Daphnia magna 26S proteasome non-ATPase regulatory subunit 6 (APZ42_028388) [A0A0P6I5Y1]

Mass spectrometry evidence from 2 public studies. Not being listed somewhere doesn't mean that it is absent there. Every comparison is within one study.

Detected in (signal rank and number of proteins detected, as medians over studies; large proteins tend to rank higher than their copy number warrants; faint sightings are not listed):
- gut — #1000 of 5000 (1 study)
- whole body — #1100 of 4400 (1 study)
- whole organism — #1100 of 2300 (1 study)